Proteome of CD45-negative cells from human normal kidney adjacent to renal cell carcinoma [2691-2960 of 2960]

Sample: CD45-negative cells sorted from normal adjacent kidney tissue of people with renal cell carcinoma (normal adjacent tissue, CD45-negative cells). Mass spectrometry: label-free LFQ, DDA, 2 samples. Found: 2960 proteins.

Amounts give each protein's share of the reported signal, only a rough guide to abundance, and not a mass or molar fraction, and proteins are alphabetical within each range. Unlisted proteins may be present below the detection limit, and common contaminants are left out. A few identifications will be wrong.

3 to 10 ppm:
{"gene": "ADPRS", "protein_id": "Q9NX46", "name": "ADP-ribosylhydrolase ARH3"}
{"gene": "ANKRD22", "protein_id": "Q5VYY1", "name": "Ankyrin repeat domain-containing protein 22"}
{"gene": "APPL2", "protein_id": "Q8NEU8", "name": "DCC-interacting protein 13-beta"}
{"gene": "ARSB", "protein_id": "P15848", "name": "Arylsulfatase B"}
{"gene": "COL18A1", "protein_id": "P39060", "name": "Collagen alpha-1(XVIII) chain"}
{"gene": "COQ7", "protein_id": "Q99807", "name": "NADPH-dependent 3-demethoxyubiquinone 3-hydroxylase, mitochondrial"}
{"gene": "ERAP2", "protein_id": "Q6P179", "name": "Endoplasmic reticulum aminopeptidase 2"}
{"gene": "EXOC6B", "protein_id": "Q9Y2D4", "name": "Exocyst complex component 6B"}
{"gene": "EXOSC10", "protein_id": "Q01780", "name": "Exosome complex component 10"}
{"gene": "FKBP5", "protein_id": "Q13451", "name": "Peptidyl-prolyl cis-trans isomerase FKBP5"}
{"gene": "FRG1", "protein_id": "Q14331", "name": "Protein FRG1"}
{"gene": "GGCT", "protein_id": "O75223", "name": "Gamma-glutamylcyclotransferase"}
{"gene": "GHDC", "protein_id": "Q8N2G8", "name": "GH3 domain-containing protein"}
{"gene": "HIP1R", "protein_id": "O75146", "name": "Huntingtin-interacting protein 1-related protein"}
{"gene": "HNRNPLL", "protein_id": "Q8WVV9", "name": "Heterogeneous nuclear ribonucleoprotein L-like"}
{"gene": "IGKV1-5", "protein_id": "P01602", "name": "Immunoglobulin kappa variable 1-5"}
{"gene": "LGALS2", "protein_id": "P05162", "name": "Galectin-2"}
{"gene": "MAPK14", "protein_id": "Q16539", "name": "Mitogen-activated protein kinase 14"}
{"gene": "MTIF2", "protein_id": "P46199", "name": "Translation initiation factor IF-2, mitochondrial"}
{"gene": "OPTN", "protein_id": "Q96CV9", "name": "Optineurin"}
{"gene": "PDCD4", "protein_id": "Q53EL6", "name": "Programmed cell death protein 4"}
{"gene": "PITHD1", "protein_id": "Q9GZP4", "name": "PITH domain-containing protein 1"}
{"gene": "PTPA", "protein_id": "Q15257", "name": "Serine/threonine-protein phosphatase 2A activator"}
{"gene": "RANBP3", "protein_id": "Q9H6Z4", "name": "Ran-binding protein 3"}
{"gene": "RUFY1", "protein_id": "Q96T51", "name": "RUN and FYVE domain-containing protein 1"}
{"gene": "SKIC2", "protein_id": "Q15477", "name": "Superkiller complex protein 2"}
{"gene": "SLC22A2", "protein_id": "O15244", "name": "Solute carrier family 22 member 2"}
{"gene": "SRBD1", "protein_id": "Q8N5C6", "name": "S1 RNA-binding domain-containing protein 1"}
{"gene": "SRP54", "protein_id": "P61011", "name": "Signal recognition particle subunit SRP54"}
{"gene": "STAM", "protein_id": "Q92783", "name": "Signal transducing adapter molecule 1"}
{"gene": "TGOLN2", "protein_id": "O43493", "name": "Trans-Golgi network integral membrane protein 2"}
{"gene": "TLR2", "protein_id": "O60603", "name": "Toll-like receptor 2"}
{"gene": "UNC93B1", "protein_id": "Q9H1C4", "name": "Protein unc-93 homolog B1"}
{"gene": "VIRMA", "protein_id": "Q69YN4", "name": "Protein virilizer homolog"}
{"gene": "VPS26B", "protein_id": "Q4G0F5", "name": "Vacuolar protein sorting-associated protein 26B"}

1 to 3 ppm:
{"gene": "A1CF", "accession": "Q9NQ94", "protein": "APOBEC1 complementation factor"}
{"gene": "AAAS", "accession": "Q9NRG9", "protein": "Aladin"}
{"gene": "ACP2", "accession": "P11117", "protein": "Lysosomal acid phosphatase"}
{"gene": "ACSL3", "accession": "O95573", "protein": "Fatty acid CoA ligase Acsl3"}
{"gene": "ACTR10", "accession": "Q9NZ32", "protein": "Actin-related protein 10"}
{"gene": "ADGRF5", "accession": "Q8IZF2", "protein": "Adhesion G protein-coupled receptor F5"}
{"gene": "ADGRL2", "accession": "O95490", "protein": "Adhesion G protein-coupled receptor L2"}
{"gene": "ADNP", "accession": "Q9H2P0", "protein": "Activity-dependent neuroprotector homeobox protein"}
{"gene": "AFG1L", "accession": "Q8WV93", "protein": "AFG1-like ATPase"}
{"gene": "AHSA1", "accession": "O95433", "protein": "Activator of 90 kDa heat shock protein ATPase homolog 1"}
{"gene": "AKAP8", "accession": "O43823", "protein": "A-kinase anchor protein 8"}
{"gene": "ANK2", "accession": "Q01484", "protein": "Ankyrin-2"}
{"gene": "ANO10", "accession": "Q9NW15", "protein": "Anoctamin-10"}
{"gene": "APIP", "accession": "Q96GX9", "protein": "Methylthioribulose-1-phosphate dehydratase"}
{"gene": "AQR", "accession": "O60306", "protein": "RNA helicase aquarius"}
{"gene": "ARHGAP17", "accession": "Q68EM7", "protein": "Rho GTPase-activating protein 17"}
{"gene": "ARHGEF12", "accession": "Q9NZN5", "protein": "Rho guanine nucleotide exchange factor 12"}
{"gene": "ARID1A", "accession": "O14497", "protein": "AT-rich interactive domain-containing protein 1A"}
{"gene": "ARID1B", "accession": "Q8NFD5", "protein": "AT-rich interactive domain-containing protein 1B"}
{"gene": "ARL2", "accession": "P36404", "protein": "ADP-ribosylation factor-like protein 2"}
{"gene": "ASMTL", "accession": "O95671", "protein": "Probable bifunctional dTTP/UTP pyrophosphatase/methyltransferase protein"}
{"gene": "ASPA", "accession": "P45381", "protein": "Aspartoacylase"}
{"gene": "ATP13A1", "accession": "Q9HD20", "protein": "Endoplasmic reticulum transmembrane helix translocase"}
{"gene": "B4GALT1", "accession": "P15291", "protein": "Beta-1,4-galactosyltransferase 1"}
{"gene": "BAG2", "accession": "O95816", "protein": "BAG family molecular chaperone regulator 2"}
{"gene": "BAG5", "accession": "Q9UL15", "protein": "BAG family molecular chaperone regulator 5"}
{"gene": "BIN2", "accession": "Q9UBW5", "protein": "Bridging integrator 2"}
{"gene": "BROX", "accession": "Q5VW32", "protein": "BRO1 domain-containing protein BROX"}
{"gene": "BTD", "accession": "P43251", "protein": "Biotinidase"}
{"gene": "C5orf24", "accession": "Q7Z6I8", "protein": "UPF0461 protein C5orf24"}
{"gene": "CARS2", "accession": "Q9HA77", "protein": "Probable cysteine--tRNA ligase, mitochondrial"}
{"gene": "CASKIN2", "accession": "Q8WXE0", "protein": "Caskin-2"}
{"gene": "CASP1", "accession": "P29466", "protein": "Caspase-1"}
{"gene": "CD58", "accession": "P19256", "protein": "Lymphocyte function-associated antigen 3"}
{"gene": "CDC73", "accession": "Q6P1J9", "protein": "Parafibromin"}
{"gene": "CDH5", "accession": "P33151", "protein": "Cadherin-5"}
{"gene": "CDK9", "accession": "P50750", "protein": "Cyclin-dependent kinase 9"}
{"gene": "CERS2", "accession": "Q96G23", "protein": "Ceramide synthase 2"}
{"gene": "CHCHD1", "accession": "Q96BP2", "protein": "Small ribosomal subunit protein mS37"}
{"gene": "CHORDC1", "accession": "Q9UHD1", "protein": "Cysteine and histidine-rich domain-containing protein 1"}
{"gene": "CIAO1", "accession": "O76071", "protein": "Probable cytosolic iron-sulfur protein assembly protein CIAO1"}
{"gene": "CKAP5", "accession": "Q14008", "protein": "Cytoskeleton-associated protein 5"}
{"gene": "CLN5", "accession": "O75503", "protein": "Bis(monoacylglycero)phosphate synthase CLN5"}
{"gene": "CNPY4", "accession": "Q8N129", "protein": "Protein canopy homolog 4"}
{"gene": "COMMD1", "accession": "Q8N668", "protein": "COMM domain-containing protein 1"}
{"gene": "CPNE1", "accession": "Q99829", "protein": "Copine-1"}
{"gene": "CPNE2", "accession": "Q96FN4", "protein": "Copine-2"}
{"gene": "CPSF1", "accession": "Q10570", "protein": "Cleavage and polyadenylation specificity factor subunit 1"}
{"gene": "CSNK1A1/CSNK1A1L", "accession": "P48729", "protein": "Casein kinase I isoform alpha"}
{"gene": "CTR9", "accession": "Q6PD62", "protein": "RNA polymerase-associated protein CTR9 homolog"}
{"gene": "CXCR2", "accession": "P25025", "protein": "C-X-C chemokine receptor type 2"}
{"gene": "CYP17A1", "accession": "P05093", "protein": "Steroid 17-alpha-hydroxylase/17,20 lyase"}
{"gene": "DCTN5", "accession": "Q9BTE1", "protein": "Dynactin subunit 5"}
{"gene": "DDX50", "accession": "Q9BQ39", "protein": "ATP-dependent RNA helicase DDX50"}
{"gene": "DNASE2", "accession": "O00115", "protein": "Deoxyribonuclease-2-alpha"}
{"gene": "DNM3", "accession": "Q9UQ16", "protein": "Dynamin-3"}
{"gene": "DOCK7", "accession": "Q96N67", "protein": "Dedicator of cytokinesis protein 7"}
{"gene": "DYNC1LI1", "accession": "Q9Y6G9", "protein": "Cytoplasmic dynein 1 light intermediate chain 1"}
{"gene": "EARS2", "accession": "Q5JPH6", "protein": "Nondiscriminating glutamyl-tRNA synthetase EARS2, mitochondrial"}
{"gene": "ECPAS", "accession": "Q5VYK3", "protein": "Proteasome adapter and scaffold protein ECM29"}
{"gene": "EDC4", "accession": "Q6P2E9", "protein": "Enhancer of mRNA-decapping protein 4"}
{"gene": "EEFSEC", "accession": "P57772", "protein": "Selenocysteine-specific elongation factor"}
{"gene": "ELMO1", "accession": "Q92556", "protein": "Engulfment and cell motility protein 1"}
{"gene": "ELMOD2", "accession": "Q8IZ81", "protein": "ELMO domain-containing protein 2"}
{"gene": "ENDOG", "accession": "Q14249", "protein": "Endonuclease G, mitochondrial"}
{"gene": "ENTPD1", "accession": "P49961", "protein": "Ectonucleoside triphosphate diphosphohydrolase 1"}
{"gene": "ERBIN", "accession": "Q96RT1", "protein": "Erbin"}
{"gene": "ERC1", "accession": "Q8IUD2", "protein": "ELKS/Rab6-interacting/CAST family member 1"}
{"gene": "EXOC5", "accession": "O00471", "protein": "Exocyst complex component 5"}
{"gene": "FAM114A2", "accession": "Q9NRY5", "protein": "Protein FAM114A2"}
{"gene": "FCHO2", "accession": "Q0JRZ9", "protein": "F-BAR domain only protein 2"}
{"gene": "FTO", "accession": "Q9C0B1", "protein": "Alpha-ketoglutarate-dependent dioxygenase FTO"}
{"gene": "FUNDC2", "accession": "Q9BWH2", "protein": "FUN14 domain-containing protein 2"}
{"gene": "GALNT2", "accession": "Q10471", "protein": "Polypeptide N-acetylgalactosaminyltransferase 2"}
{"gene": "GCLC", "accession": "P48506", "protein": "Glutamate--cysteine ligase catalytic subunit"}
{"gene": "GDAP1", "accession": "Q8TB36", "protein": "Ganglioside-induced differentiation-associated protein 1"}
{"gene": "GK3/GK/GK2", "accession": "Q14409", "protein": "Glycerol kinase 3"}
{"gene": "GLUL", "accession": "P15104", "protein": "Glutamine synthetase"}
{"gene": "GMDS", "accession": "O60547", "protein": "GDP-mannose 4,6 dehydratase"}
{"gene": "GMPR", "accession": "P36959", "protein": "GMP reductase 1"}
{"gene": "GOSR2", "accession": "O14653", "protein": "Golgi SNAP receptor complex member 2"}
{"gene": "GPHN", "accession": "Q9NQX3", "protein": "Gephyrin"}
{"gene": "GTF2F1", "accession": "P35269", "protein": "General transcription factor IIF subunit 1"}
{"gene": "GTPBP4", "accession": "Q9BZE4", "protein": "GTP-binding protein 4"}
{"gene": "GUSB", "accession": "P08236", "protein": "Beta-glucuronidase"}
{"gene": "HAAO", "accession": "P46952", "protein": "3-hydroxyanthranilate 3,4-dioxygenase"}
{"gene": "HECTD3", "accession": "Q5T447", "protein": "E3 ubiquitin-protein ligase HECTD3"}
{"gene": "HERC4", "accession": "Q5GLZ8", "protein": "Probable E3 ubiquitin-protein ligase HERC4"}
{"gene": "HRG", "accession": "P04196", "protein": "Histidine-rich glycoprotein"}
{"gene": "HSCB", "accession": "Q8IWL3", "protein": "Iron-sulfur cluster co-chaperone protein HscB"}
{"gene": "HSF1", "accession": "Q00613", "protein": "Heat shock factor protein 1"}
{"gene": "HSPB6", "accession": "O14558", "protein": "Heat shock protein beta-6"}
{"gene": "IDE", "accession": "P14735", "protein": "Insulin-degrading enzyme"}
{"gene": "IDNK", "accession": "Q5T6J7", "protein": "Probable gluconokinase"}
{"gene": "IPO7", "accession": "O95373", "protein": "Importin-7"}
{"gene": "JUNB", "accession": "P17275", "protein": "Transcription factor JunB"}
{"gene": "KPNA1", "accession": "P52294", "protein": "Importin subunit alpha-5"}
{"gene": "LAMA1", "accession": "P25391", "protein": "Laminin subunit alpha-1"}
{"gene": "LDAH", "accession": "Q9H6V9", "protein": "Lipid droplet-associated hydrolase"}
{"gene": "LRCH4", "accession": "O75427", "protein": "Leucine-rich repeat and calponin homology domain-containing protein 4"}
{"gene": "LRRFIP2", "accession": "Q9Y608", "protein": "Leucine-rich repeat flightless-interacting protein 2"}
{"gene": "LYN", "accession": "P07948", "protein": "Tyrosine-protein kinase Lyn"}
{"gene": "MAN2A1", "accession": "Q16706", "protein": "Alpha-mannosidase 2"}
{"gene": "MAPK3", "accession": "P27361", "protein": "Mitogen-activated protein kinase 3"}
{"gene": "MDC1", "accession": "Q14676", "protein": "Mediator of DNA damage checkpoint protein 1"}
{"gene": "METAP1", "accession": "P53582", "protein": "Methionine aminopeptidase 1"}
{"gene": "METTL3", "accession": "Q86U44", "protein": "N(6)-adenosine-methyltransferase catalytic subunit METTL3"}
{"gene": "MICOS10", "accession": "Q5TGZ0", "protein": "MICOS complex subunit MIC10"}
{"gene": "MICU2", "accession": "Q8IYU8", "protein": "Calcium uptake protein 2, mitochondrial"}
{"gene": "MINK1", "accession": "Q8N4C8", "protein": "Misshapen-like kinase 1"}
{"gene": "MLF2", "accession": "Q15773", "protein": "Myeloid leukemia factor 2"}
{"gene": "MPP7", "accession": "Q5T2T1", "protein": "MAGUK p55 subfamily member 7"}
{"gene": "MRPL15", "accession": "Q9P015", "protein": "Large ribosomal subunit protein uL15m"}
{"gene": "MRPL53", "accession": "Q96EL3", "protein": "Large ribosomal subunit protein mL53"}
{"gene": "MTFR1L", "accession": "Q9H019", "protein": "Mitochondrial fission regulator 1-like"}
{"gene": "MYBBP1A", "accession": "Q9BQG0", "protein": "Myb-binding protein 1A"}
{"gene": "NDUFAF4", "accession": "Q9P032", "protein": "NADH dehydrogenase [ubiquinone] 1 alpha subcomplex assembly factor 4"}
{"gene": "NDUFAF7", "accession": "Q7L592", "protein": "Protein arginine methyltransferase NDUFAF7, mitochondrial"}
{"gene": "NECAP2", "accession": "Q9NVZ3", "protein": "Adaptin ear-binding coat-associated protein 2"}
{"gene": "NFIC", "accession": "P08651", "protein": "Nuclear factor 1 C-type"}
{"gene": "NMT1/NMT2", "accession": "P30419", "protein": "Glycylpeptide N-tetradecanoyltransferase 1"}
{"gene": "NOC2L", "accession": "Q9Y3T9", "protein": "Nucleolar complex protein 2 homolog"}
{"gene": "NOL3", "accession": "O60936", "protein": "Nucleolar protein 3"}
{"gene": "NPEPL1", "accession": "Q8NDH3", "protein": "Probable aminopeptidase NPEPL1"}
{"gene": "NPL", "accession": "Q9BXD5", "protein": "N-acetylneuraminate lyase"}
{"gene": "NQO2", "accession": "P16083", "protein": "Ribosyldihydronicotinamide dehydrogenase [quinone]"}
{"gene": "NSDHL", "accession": "Q15738", "protein": "Sterol-4-alpha-carboxylate 3-dehydrogenase, decarboxylating"}
{"gene": "NUBP1", "accession": "P53384", "protein": "Cytosolic Fe-S cluster assembly factor NUBP1"}
{"gene": "NUBP2", "accession": "Q9Y5Y2", "protein": "Cytosolic Fe-S cluster assembly factor NUBP2"}
{"gene": "NUDT5", "accession": "Q9UKK9", "protein": "ADP-sugar pyrophosphatase"}
{"gene": "NUP54", "accession": "Q7Z3B4", "protein": "Nucleoporin p54"}
{"gene": "OGFR", "accession": "Q9NZT2", "protein": "Opioid growth factor receptor"}
{"gene": "OGT", "accession": "O15294", "protein": "UDP-N-acetylglucosamine--peptide N-acetylglucosaminyltransferase 110 kDa subunit"}
{"gene": "OS9", "accession": "Q13438", "protein": "Protein OS-9"}
{"gene": "PAFAH2", "accession": "Q99487", "protein": "Platelet-activating factor acetylhydrolase 2, cytoplasmic"}
{"gene": "PALS1", "accession": "Q8N3R9", "protein": "Protein PALS1"}
{"gene": "PCNP", "accession": "Q8WW12", "protein": "PEST proteolytic signal-containing nuclear protein"}
{"gene": "PDK4", "accession": "Q16654", "protein": "[Pyruvate dehydrogenase (acetyl-transferring)] kinase isozyme 4, mitochondrial"}
{"gene": "PIGT", "accession": "Q969N2", "protein": "GPI-anchor transamidase component PIGT"}
{"gene": "PKLR", "accession": "P30613", "protein": "Pyruvate kinase PKLR"}
{"gene": "PLBD2", "accession": "Q8NHP8", "protein": "Putative phospholipase B-like 2"}
{"gene": "PLOD2", "accession": "O00469", "protein": "Procollagen-lysine,2-oxoglutarate 5-dioxygenase 2"}
{"gene": "POGLUT1", "accession": "Q8NBL1", "protein": "Protein O-glucosyltransferase 1"}
{"gene": "POGZ", "accession": "Q7Z3K3", "protein": "Pogo transposable element with ZNF domain"}
{"gene": "PPIL1", "accession": "Q9Y3C6", "protein": "Peptidyl-prolyl cis-trans isomerase-like 1"}
{"gene": "PPP3R1/PPP3R2", "accession": "P63098", "protein": "Calcineurin subunit B type 1"}
{"gene": "PRPF38B", "accession": "Q5VTL8", "protein": "Pre-mRNA-splicing factor 38B"}
{"gene": "PTER", "accession": "Q96BW5", "protein": "N-acetyltaurine hydrolase"}
{"gene": "PTX3", "accession": "P26022", "protein": "Pentraxin-related protein PTX3"}
{"gene": "RAB29", "accession": "O14966", "protein": "Ras-related protein Rab-7L1"}
{"gene": "RAB3GAP1", "accession": "Q15042", "protein": "Rab3 GTPase-activating protein catalytic subunit"}
{"gene": "RAB3GAP2", "accession": "Q9H2M9", "protein": "Rab3 GTPase-activating protein non-catalytic subunit"}
{"gene": "RAB9A", "accession": "P51151", "protein": "Ras-related protein Rab-9A"}
{"gene": "RBM10", "accession": "P98175", "protein": "RNA-binding protein 10"}
{"gene": "RBM12B", "accession": "Q8IXT5", "protein": "RNA-binding protein 12B"}
{"gene": "RBM26", "accession": "Q5T8P6", "protein": "RNA-binding protein 26"}
{"gene": "RCOR3", "accession": "Q9P2K3", "protein": "REST corepressor 3"}
{"gene": "RHOT1", "accession": "Q8IXI2", "protein": "Mitochondrial Rho GTPase 1"}
{"gene": "RNMT", "accession": "O43148", "protein": "mRNA cap guanine-N(7) methyltransferase"}
{"gene": "RPRD2", "accession": "Q5VT52", "protein": "Regulation of nuclear pre-mRNA domain-containing protein 2"}
{"gene": "SCAF8/SCAF4", "accession": "Q9UPN6", "protein": "SR-related and CTD-associated factor 8"}
{"gene": "SCGN", "accession": "O76038", "protein": "Secretagogin"}
{"gene": "SEC16A", "accession": "O15027", "protein": "Protein transport protein Sec16A"}
{"gene": "SEC23IP", "accession": "Q9Y6Y8", "protein": "SEC23-interacting protein"}
{"gene": "SLC12A9", "accession": "Q9BXP2", "protein": "Solute carrier family 12 member 9"}
{"gene": "SLK", "accession": "Q9H2G2", "protein": "STE20-like serine/threonine-protein kinase"}
{"gene": "SMARCD2/SMARCD3", "accession": "Q92925", "protein": "SWI/SNF-related matrix-associated actin-dependent regulator of chromatin subfamily D member 2"}
{"gene": "SNX17", "accession": "Q15036", "protein": "Sorting nexin-17"}
{"gene": "SORL1", "accession": "Q92673", "protein": "Sortilin-related receptor"}
{"gene": "SPATS2L", "accession": "Q9NUQ6", "protein": "SPATS2-like protein"}
{"gene": "STAM2", "accession": "O75886", "protein": "Signal transducing adapter molecule 2"}
{"gene": "STUB1", "accession": "Q9UNE7", "protein": "E3 ubiquitin-protein ligase CHIP"}
{"gene": "STX11", "accession": "O75558", "protein": "Syntaxin-11"}
{"gene": "SWAP70", "accession": "Q9UH65", "protein": "Switch-associated protein 70"}
{"gene": "TARS2", "accession": "Q9BW92", "protein": "Threonine--tRNA ligase, mitochondrial"}
{"gene": "TBC1D15", "accession": "Q8TC07", "protein": "TBC1 domain family member 15"}
{"gene": "TM9SF4", "accession": "Q92544", "protein": "Transmembrane 9 superfamily member 4"}
{"gene": "TMOD1", "accession": "P28289", "protein": "Tropomodulin-1"}
{"gene": "TPRG1L", "accession": "Q5T0D9", "protein": "Tumor protein p63-regulated gene 1-like protein"}
{"gene": "TSC22D4", "accession": "Q9Y3Q8", "protein": "TSC22 domain family protein 4"}
{"gene": "TSG101", "accession": "Q99816", "protein": "Tumor susceptibility gene 101 protein"}
{"gene": "UBAC1", "accession": "Q9BSL1", "protein": "Ubiquitin-associated domain-containing protein 1"}
{"gene": "UBE2L6", "accession": "O14933", "protein": "Ubiquitin/ISG15-conjugating enzyme E2 L6"}
{"gene": "UROD", "accession": "P06132", "protein": "Uroporphyrinogen decarboxylase"}
{"gene": "VPS11", "accession": "Q9H270", "protein": "Vacuolar protein sorting-associated protein 11 homolog"}
{"gene": "VPS26C", "accession": "O14972", "protein": "Vacuolar protein sorting-associated protein 26C"}
{"gene": "VPS36", "accession": "Q86VN1", "protein": "Vacuolar protein-sorting-associated protein 36"}
{"gene": "VPS45", "accession": "Q9NRW7", "protein": "Vacuolar protein sorting-associated protein 45"}
{"gene": "WASHC4", "accession": "Q2M389", "protein": "WASH complex subunit 4"}
{"gene": "WASHC5", "accession": "Q12768", "protein": "WASH complex subunit 5"}
{"gene": "WDR77", "accession": "Q9BQA1", "protein": "Methylosome protein WDR77"}
{"gene": "ZMYND11", "accession": "Q15326", "protein": "Zinc finger MYND domain-containing protein 11"}
{"gene": "ZMYND8", "accession": "Q9ULU4", "protein": "MYND-type zinc finger-containing chromatin reader ZMYND8"}

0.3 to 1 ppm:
{"gene": "ACE", "accession": "P12821", "protein": "Angiotensin-converting enzyme"}
{"gene": "AFAP1L2", "accession": "Q8N4X5", "protein": "Actin filament-associated protein 1-like 2"}
{"gene": "AGPAT1", "accession": "Q99943", "protein": "1-acyl-sn-glycerol-3-phosphate acyltransferase alpha"}
{"gene": "AKAP1", "accession": "Q92667", "protein": "A-kinase anchor protein 1, mitochondrial"}
{"gene": "ATP11A", "accession": "P98196", "protein": "Phospholipid-transporting ATPase IH"}
{"gene": "ATRX", "accession": "P46100", "protein": "Transcriptional regulator ATRX"}
{"gene": "CHAMP1", "accession": "Q96JM3", "protein": "Chromosome alignment-maintaining phosphoprotein 1"}
{"gene": "CNOT1", "accession": "A5YKK6", "protein": "CCR4-NOT transcription complex subunit 1"}
{"gene": "CPSF4", "accession": "O95639", "protein": "Cleavage and polyadenylation specificity factor subunit 4"}
{"gene": "DENND10/DENND10P1", "accession": "Q8TCE6", "protein": "DENN domain-containing protein 10"}
{"gene": "DHX38", "accession": "Q92620", "protein": "Pre-mRNA-splicing factor ATP-dependent RNA helicase PRP16"}
{"gene": "EIF3D", "accession": "O15371", "protein": "Eukaryotic translation initiation factor 3 subunit D"}
{"gene": "ERMP1", "accession": "Q7Z2K6", "protein": "Endoplasmic reticulum metallopeptidase 1"}
{"gene": "FASN", "accession": "P49327", "protein": "Fatty acid synthase"}
{"gene": "FDX2", "accession": "Q6P4F2", "protein": "Ferredoxin-2, mitochondrial"}
{"gene": "GMPPA", "accession": "Q96IJ6", "protein": "Mannose-1-phosphate guanylyltransferase regulatory subunit alpha"}
{"gene": "INPP5K", "accession": "Q9BT40", "protein": "Inositol polyphosphate 5-phosphatase K"}
{"gene": "INTS3", "accession": "Q68E01", "protein": "Integrator complex subunit 3"}
{"gene": "IPO9", "accession": "Q96P70", "protein": "Importin-9"}
{"gene": "KXD1", "accession": "Q9BQD3", "protein": "KxDL motif-containing protein 1"}
{"gene": "LAGE3", "accession": "Q14657", "protein": "EKC/KEOPS complex subunit LAGE3"}
{"gene": "LARP1", "accession": "Q6PKG0", "protein": "La-related protein 1"}
{"gene": "MAFK/MAFG/MAFF", "accession": "O60675", "protein": "Transcription factor MafK"}
{"gene": "MOCS1", "accession": "Q9NZB8", "protein": "Molybdenum cofactor biosynthesis protein 1"}
{"gene": "NASP", "accession": "P49321", "protein": "Nuclear autoantigenic sperm protein"}
{"gene": "NCLN", "accession": "Q969V3", "protein": "BOS complex subunit NCLN"}
{"gene": "NIPBL", "accession": "Q6KC79", "protein": "Nipped-B-like protein"}
{"gene": "PAXBP1", "accession": "Q9Y5B6", "protein": "PAX3- and PAX7-binding protein 1"}
{"gene": "PCM1", "accession": "Q15154", "protein": "Pericentriolar material 1 protein"}
{"gene": "POLR2J3/POLR2J2/POLR2J", "accession": "Q9H1A7", "protein": "DNA-directed RNA polymerase II subunit RPB11-b2"}
{"gene": "PRORP", "accession": "O15091", "protein": "Mitochondrial ribonuclease P catalytic subunit"}
{"gene": "PYCR2/PYCR1", "accession": "Q96C36", "protein": "Pyrroline-5-carboxylate reductase 2"}
{"gene": "RBBP5", "accession": "Q15291", "protein": "Retinoblastoma-binding protein 5"}
{"gene": "RETREG3", "accession": "Q86VR2", "protein": "Reticulophagy regulator 3"}
{"gene": "RFC1", "accession": "P35251", "protein": "Replication factor C subunit 1"}
{"gene": "RNF213", "accession": "Q63HN8", "protein": "E3 ubiquitin-protein ligase RNF213"}
{"gene": "SART1", "accession": "O43290", "protein": "U4/U6.U5 tri-snRNP-associated protein 1"}
{"gene": "SRR", "accession": "Q9GZT4", "protein": "Serine racemase"}
{"gene": "TRNT1", "accession": "Q96Q11", "protein": "CCA tRNA nucleotidyltransferase 1, mitochondrial"}
{"gene": "UBP1/TFCP2", "accession": "Q9NZI7", "protein": "Upstream-binding protein 1"}
{"gene": "UBXN1", "accession": "Q04323", "protein": "UBX domain-containing protein 1"}
{"gene": "VPS52", "accession": "Q8N1B4", "protein": "Vacuolar protein sorting-associated protein 52 homolog"}